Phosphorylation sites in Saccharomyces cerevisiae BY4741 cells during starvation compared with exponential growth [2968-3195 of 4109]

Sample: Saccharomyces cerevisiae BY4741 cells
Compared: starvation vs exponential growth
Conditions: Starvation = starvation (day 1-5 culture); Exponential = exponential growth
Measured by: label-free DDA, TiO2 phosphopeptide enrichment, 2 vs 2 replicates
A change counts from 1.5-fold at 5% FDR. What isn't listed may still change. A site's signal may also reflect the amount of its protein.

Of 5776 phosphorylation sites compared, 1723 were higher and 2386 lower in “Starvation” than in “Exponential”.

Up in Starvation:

| gene | residue | accession | fold |
| --- | --- | --- | --- |
| CHA4 | S164 and/or S166 | P43634 | 2.8x |
| SEC9 | S359 | P40357 | 2.8x |
| SEC31 | S988 | P38968 | 2.8x |
| ZRG8 | S403 | P40021 | 2.8x |
| PTK2 | T647 | P47116 | 2.8x |
| YFR016C | S673 | P43597 | 2.8x |
| STH1 | S51 | P32597 | 2.8x |
| SEC9 | T539 | P40357 | 2.8x |
| TY1B-PR3 | T1006 | P0C2J1 | 2.8x |
| SEC7 | S777 | P11075 | 2.8x |
| ZUO1 | S114 | P32527 | 2.8x |
| SET3 | S680 | P36124 | 2.8x |
| RPG1 | S926 | P38249 | 2.8x |
| TCB3 | S1346 | Q03640 | 2.7x |
| YMR124W | S262 | P39523 | 2.7x |
| IST2 | T823 | P38250 | 2.7x |
| ATG20 | S363 | Q07528 | 2.7x |
| SEG2 | S524 | P34250 | 2.7x |
| STB2 | T547 | P46679 | 2.7x |
| ENT1 | T384 | Q12518 | 2.7x |
| ROM2 | S207 | P51862 | 2.7x |
| OSH2 | T1148 | Q12451 | 2.7x |
| ESC2 | S128 | Q06340 | 2.7x |
| YIL055C | S559 | P40523 | 2.7x |
| NPR1 | S257 | P22211 | 2.7x |
| CCR4 | T270 | P31384 | 2.7x |
| CDC24 | S528 | P11433 | 2.7x |
| CDC19 | S9 | P00549 | 2.7x |
| RPH1 | S459 | P39956 | 2.7x |
| FPK1 | S882 | P53739 | 2.7x |
| RPL6A | S12 | Q02326 | 2.7x |
| YHR097C | S315 | P38809 | 2.7x |
| NPL6 | S378 | P32832 | 2.7x |
| NOP4 | T657 | P37838 | 2.7x |
| BOI2 | S191 | P39969 | 2.7x |
| SLA2 | S284 | P33338 | 2.7x |
| RAD1 | T1072 | P06777 | 2.7x |
| TRA1 | S2055 | P38811 | 2.7x |
| RPG1 | S925 | P38249 | 2.7x |
| YPK2 | T501 | P18961 | 2.7x |
| NUD1 | S417 | P32336 | 2.7x |
| EAF3 | S205 | Q12432 | 2.7x |
| RIM15 | S1518 | P43565 | 2.7x |
| YBR225W | S359 | P38321 | 2.6x |
| TCO89 | S84 | Q08921 | 2.6x |
| GDE1 | S256 | Q02979 | 2.6x |
| EIS1 | S775 | Q05050 | 2.6x |
| VAC8 | S16 | P39968 | 2.6x |
| RCN2 | T132 | Q12044 | 2.6x |
| BOI2 | S375 | P39969 | 2.6x |
| SHP1 | S322 | P34223 | 2.6x |
| VPS27 | S155 | P40343 | 2.6x |
| PPZ1 | S198 | P26570 | 2.6x |
| NUP159 | S1420 | P40477 | 2.6x |
| SIC1 | T173 | P38634 | 2.6x |
| RTG3 | S279 | P38165 | 2.6x |
| RPD3 | T394 | P32561 | 2.6x |
| SSD1 | S322 | P24276 | 2.6x |
| ATG13 | S656 | Q06628 | 2.6x |
| BEM2 | S160 | P39960 | 2.6x |
| EDC3 | S261 | P39998 | 2.6x |
| YPK2 | T66 | P18961 | 2.6x |
| EIS1 | S130 | Q05050 | 2.6x |
| TRA1 | S542 | P38811 | 2.6x |
| YEF3 | S1040 | P16521 | 2.6x |
| STV1 | S228 | P37296 | 2.6x |
| SPT2 | S173 | P06843 | 2.6x |
| GYP5 | S269 | Q12344 | 2.6x |
| NUP145 | S403 | P49687 | 2.6x |
| THS1 | S201 | P04801 | 2.6x |
| AIM3 | S64 | P38266 | 2.6x |
| ALD6 | S262 | P54115 | 2.6x |
| RNR4 | T334 | P49723 | 2.6x |
| RGC1 | S765 | Q06108 | 2.6x |
| MED1 | S404 | Q12321 | 2.6x |
| DNM1 | S584 and/or S588 | P54861 | 2.6x |
| YMR196W | S1017 | Q04336 | 2.6x |
| TIF3 | S248 | P34167 | 2.6x |
| YFR016C | S502 | P43597 | 2.6x |
| RPC25 | S162 | P35718 | 2.6x |
| PAF1 | S426 | P38351 | 2.5x |
| PSP1 | T334 | P50896 | 2.5x |
| BNI1 | T328 | P41832 | 2.5x |
| SIC1 | S191 | P38634 | 2.5x |
| SPA2 | T220 | P23201 | 2.5x |
| ATG33 | S127 | Q06485 | 2.5x |
| MKS1 | S167 | P34072 | 2.5x |
| TAO3 | S2352 | P40468 | 2.5x |
| NUP2 | S399 | P32499 | 2.5x |
| TRS120 | S379 | Q04183 | 2.5x |
| ADE3 | S322 | P07245 | 2.5x |
| GAL11 | T804 | P19659 | 2.5x |
| FKH2 | S822 | P41813 | 2.5x |
| AKL1 | S496 | P38080 | 2.5x |
| TGL1 | T493 | P34163 | 2.5x |
| NET1 | S440 | P47035 | 2.5x |
| SSA1 | S551 | P10591 | 2.5x |
| HSC82 | S598 | P15108 | 2.5x |
| SPC29 | S189 | P33419 | 2.5x |
| PBP1 | S106 | P53297 | 2.5x |
| AVO1 | S552 | Q08236 | 2.5x |
| HOM3 | T333 | P10869 | 2.5x |
| ROD1 | S687 | Q02805 | 2.5x |
| RSC30 | S152 | P38781 | 2.5x |
| GLN3 | S395 | P18494 | 2.5x |
| REG1 | S490 | Q00816 | 2.5x |
| MRL1 | S335 | Q06815 | 2.5x |
| UTP30 | S270 | P36144 | 2.5x |
| RPH1 | S412 | P39956 | 2.5x |
| PAL1 | S94 | Q05518 | 2.5x |
| AGE2 | S180 | P40529 | 2.5x |
| ENT2 | T430 | Q05785 | 2.5x |
| CAF20 | S91 | P12962 | 2.5x |
| MSC3 | S83 | Q05812 | 2.5x |

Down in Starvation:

| gene name | residue | accession | fold |
| --- | --- | --- | --- |
| RAS2 | T227 | P01120 | 2.9x |
| NOC2 | S708 | P39744 | 2.9x |
| FTH1 | S449 | P38310 | 2.9x |
| MAD3 | S268 | P47074 | 2.9x |
| NEO1 | S77 | P40527 | 2.9x |
| ELF1 | S117 | P36053 | 2.9x |
| NUP1 | S767 | P20676 | 2.9x |
| UBP2 | S907 | Q01476 | 2.9x |
| PKH3 | S696 | Q03306 | 2.9x |
| BUD6 | S353 | P41697 | 2.9x |
| TCO89 | S258 | Q08921 | 2.9x |
| RPL24A | S7 | P04449 | 2.9x |
| MYO5 | S1205 | Q04439 | 2.8x |
| MAM3 | S475 | Q12296 | 2.8x |
| CDC1 | S12 | P40986 | 2.8x |
| SPT5 | S1009 | P27692 | 2.8x |
| BCK1 | T815 | Q01389 | 2.8x |
| SEC7 | S1226 | P11075 | 2.8x |
| RPA43 | S285 | P46669 | 2.8x |
| SPT7 | S88 | P35177 | 2.8x |
| BIK1 | S117 | P11709 | 2.8x |
| ORM1 | S29 | P53224 | 2.8x |
| TPS3 | S53 | P38426 | 2.8x |
| RPS21B | S84 | Q3E754 | 2.8x |
| WHI5 | S288 | Q12416 | 2.8x |
| MDS3 | S1187 | P53094 | 2.8x |
| SPN1 | S23 | Q06505 | 2.8x |
| YPL150W | S890 | Q12152 | 2.8x |
| VTC3 | S622 | Q02725 | 2.8x |
| ASK10 | S31 | P48361 | 2.8x |
| VBA4 | S106 | Q04602 | 2.8x |
| NBP1 | S265 | P52919 | 2.8x |
| FPK1 | S175 | P53739 | 2.8x |
| UBP1 | S653 | P25037 | 2.8x |
| ECM21 | S136 | P38167 | 2.8x |
| GPT2 | S632 | P36148 | 2.8x |
| YNG2 | S188 | P38806 | 2.8x |
| RTC1 | S1123 | Q08281 | 2.8x |
| STE20 | S192 | Q03497 | 2.8x |
| ATG13 | S355 | Q06628 | 2.8x |
| IDS2 | S122 | P46958 | 2.8x |
| EDE1 | S244 | P34216 | 2.8x |
| ENP2 | S550 | P48234 | 2.8x |
| MTL1 | S481 | P53214 | 2.8x |
| KIC1 | S724 | P38692 | 2.8x |
| PLP1 | S222 | Q04004 | 2.8x |
| BOI1 | S149 | P38041 | 2.8x |
| SND1 | S692 | Q04007 | 2.8x |
| BEM2 | S283 | P39960 | 2.8x |
| TCB3 | S1342 | Q03640 | 2.7x |
| SAS10 | S336 | Q12136 | 2.7x |
| ABF1 | S720 | P14164 | 2.7x |
| DNF1 | S1552 | P32660 | 2.7x |
| SYP1 | S308 | P25623 | 2.7x |
| NOP12 | S184 | Q08208 | 2.7x |
| SUR7 | S293 | P54003 | 2.7x |
| RAD1 | S40 | P06777 | 2.7x |
| UBX7 | S372 and/or S376 | P38349 | 2.7x |
| YMR124W | S297 | P39523 | 2.7x |
| SPA2 | S183 | P23201 | 2.7x |
| TCB3 | S112 | Q03640 | 2.7x |
| PIK1 | S236 | P39104 | 2.7x |
| VHS2 | T160 | P40463 | 2.7x |
| SKN1 | S200 | P33336 | 2.7x |
| SKO1 | S94 | Q02100 | 2.7x |
| UBP13 | S45 and/or S48 | P38187 | 2.7x |
| VTC2 | S657 | P43585 | 2.7x |
| MSH6 | S145 | Q03834 | 2.7x |
| HBS1 | S124 | P32769 | 2.7x |
| YHL008C | T305 | P38750 | 2.7x |
| BFR2 | S372 | Q06631 | 2.7x |
| SPP2 | S117 | Q02521 | 2.7x |
| APL3 | S736 | P38065 | 2.7x |
| SRP40 | S133 | P32583 | 2.7x |
| TEF1 | S289 | P02994 | 2.7x |
| SUI2 | S301 | P20459 | 2.7x |
| EDE1 | S1011 | P34216 | 2.7x |
| NVJ2 | S723 | Q06833 | 2.7x |
| AGP1 | S87 | P25376 | 2.7x |
| LDB19 | S722 | Q12502 | 2.7x |
| BEM2 | S303 | P39960 | 2.7x |
| PAH1 | S814 | P32567 | 2.7x |
| VHC1 | S34 | P38329 | 2.7x |
| PAH1 | S748 | P32567 | 2.7x |
| AVT4 | S130 | P50944 | 2.6x |
| SSL1 | S9 | Q04673 | 2.6x |
| SYF2 | S125 | P53277 | 2.6x |
| RRP3 | S45 | P38712 | 2.6x |
| GYP5 | S157 | Q12344 | 2.6x |
| FAP7 | S196 | Q12055 | 2.6x |
| RPL2B | S95 | P0CX46 | 2.6x |
| YLR257W | S197 | Q06146 | 2.6x |
| SAS10 | S477 | Q12136 | 2.6x |
| ATG1 | S515 | P53104 | 2.6x |
| NUP100 | S783 | Q02629 | 2.6x |
| HRD1 | S475 | Q08109 | 2.6x |
| SLX5 | S29 | P32828 | 2.6x |
| GAL11 | S831 | P19659 | 2.6x |
| MNR2 | S152 | P35724 | 2.6x |
| MLF3 | S228 | P32047 | 2.6x |
| TRA1 | S172 | P38811 | 2.6x |
| CHO1 | S34 | P08456 | 2.6x |
| UTP14 | S562 | Q04500 | 2.6x |
| NET1 | S231 | P47035 | 2.6x |
| SEG2 | S45 | P34250 | 2.6x |
| GIN4 | S617 | Q12263 | 2.6x |
| TSC11 | S141 | P40061 | 2.6x |
| RRP3 | S43 | P38712 | 2.6x |
| TCB3 | S1400 and/or S1403 | Q03640 | 2.6x |
| PPZ1 | S49 | P26570 | 2.6x |
| YEL043W | S885 | P32618 | 2.6x |
| PRS1 | S199 | P32895 | 2.6x |
| TCO89 | S203 | Q08921 | 2.6x |
| GTS1 | S281 | P40956 | 2.6x |